## COPA, Coatomer subunit alpha in Sus scrofa

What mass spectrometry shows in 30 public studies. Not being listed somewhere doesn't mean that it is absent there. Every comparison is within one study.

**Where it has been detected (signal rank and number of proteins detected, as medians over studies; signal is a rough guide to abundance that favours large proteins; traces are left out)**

* granulosa cells — #150 of 3700 (2 studies, 100 to 190)
* IPEC-J2 cells (Sus scrofa with Salmonella enterica) — #140 of 2100 (1 study)
* IPEC-J2 cells — #140 of 2000 (1 study)
* pancreas — #270 of 6500 (2 studies)
* anterior pituitary cells — #280 of 6400 (1 study)
* stomach fundus — #220 of 2400 (1 study)
* endometrium — #340 of 5100 (1 study)
* jejunum — #180 of 1300 (1 study)
* proximal colon — #300 of 3500 (1 study)
* distal colon — #290 of 3200 (1 study)
* jejunum (Sus scrofa domesticus with Porcine epidemic diarrhea virus) — #190 of 1300 (1 study)
* pancreatic ductal organoids — #500 of 8300 (1 study)
* airway leukocytes — #280 of 2400 (1 study)
* duodenum — #350 of 3500 (1 study)
* lung lower lobe — #380 of 3200 (1 study)
* lung upper lobe — #400 of 2900 (1 study)
* cecum — #440 of 3500 (1 study)
* kidney — #430 of 3300 (1 study)
* ileum — #450 of 3300 (1 study)
* small intestine submucosa — #290 of 1300 (1 study)
* left atrium — #580 of 5200 (1 study)
* liver — #500 of 3700 (2 studies, 470 to 530)
* peripheral blood mononuclear cells — #450 of 2800 (1 study)
* right atrium — #610 of 5200 (1 study)
* vocal fold — #340 of 1600 (1 study)
* stomach pylorus — #500 of 3000 (1 study)
* jejunum — #540 of 3500 (1 study)
* right ventricle — #660 of 5000 (1 study)
* left ventricle — #670 of 5000 (1 study)
* lung — #670 of 4200 (2 studies, 610 to 730)
* caudate nucleus — #810 of 5100 (1 study)
* cerebral cortex — #790 of 4600 (1 study)
* breast — #620 of 2200 (1 study)
* articular cartilage — #330 of 520 (1 study)
* lung — #1000 of 4600 (1 study)
* artery — #740 of 2100 (1 study)
* longissimus dorsi muscle — #1400 of 5100 (1 study)
* heart — #1200 of 2400 (1 study)
* skeletal muscle — #1600 of 3000 (1 study)
* heart left ventricle — #1800 of 3500 (1 study)

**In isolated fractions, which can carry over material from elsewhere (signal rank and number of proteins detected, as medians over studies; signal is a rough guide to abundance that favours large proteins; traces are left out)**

* gastric parietal cells, tubulovesicles — #260 of 2400 (1 study)
* liver, microsomes — #260 of 1800 (1 study)
* gastric parietal cells, stimulation-associated vesicles — #330 of 2400 (1 study)
* liver, cytosol — #280 of 1300 (1 study)
* breast, decellularized extracellular matrix — #290 of 1300 (1 study)
* kidney, cytosol — #340 of 1600 (1 study)
* liver, microsomes — #350 of 1600 (1 study)
* artery, decellularized extracellular matrix — #650 of 2400 (1 study)

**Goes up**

* skeletal muscle (tibialis cranialis) of 3.5-month-old pigs | Duchenne muscular dystrophy model (DMD exon 52 deletion) vs wild type | 1.9× (n=3)